Macaca mulatta ALDH3A2 (Aldehyde dehydrogenase)

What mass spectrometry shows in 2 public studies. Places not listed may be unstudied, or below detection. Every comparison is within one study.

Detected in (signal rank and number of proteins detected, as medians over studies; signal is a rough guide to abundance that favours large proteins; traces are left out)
facial skin; #230 of 3400 (1 study)
liver; #440 of 4900 (1 study)
kidney; #670 of 5900 (1 study)
stomach; #750 of 6600 (1 study)
adrenal gland; #960 of 7100 (1 study)
duodenum; #880 of 5900 (1 study)
heart; #820 of 3300 (1 study)
thyroid gland; #1000 of 5000 (1 study)
uterus; #1100 of 4800 (1 study)
primary visual cortex; #580 of 1200 (1 study)
cecum; #1400 of 6500 (1 study)
pituitary gland; #1500 of 7200 (1 study)
pancreas; #1300 of 5300 (1 study)
skeletal muscle; #870 of 2000 (1 study)
fallopian tube; #1500 of 6400 (1 study)
femoral vein; #1200 of 3300 (1 study)
lung; #1600 of 6200 (1 study)
aortic arch; #1500 of 4800 (1 study)
carotid artery; #1500 of 4500 (1 study)
entorhinal cortex; #800 of 1300 (1 study)
ileocecum; #1700 of 5300 (1 study)
skin of back; #1800 of 5300 (1 study)
ovary; #1900 of 4400 (1 study)
spleen; #2500 of 6400 (1 study)
hypothalamus; #2400 of 6100 (1 study)
superior temporal gyrus; #2900 of 6000 (1 study)
thymus; #3200 of 6800 (1 study)
hippocampus; #2900 of 5800 (1 study)
frontal pole; #3000 of 6000 (1 study)
femoral artery; #2300 of 3500 (1 study)
supramarginal gyrus; #3300 of 6200 (1 study)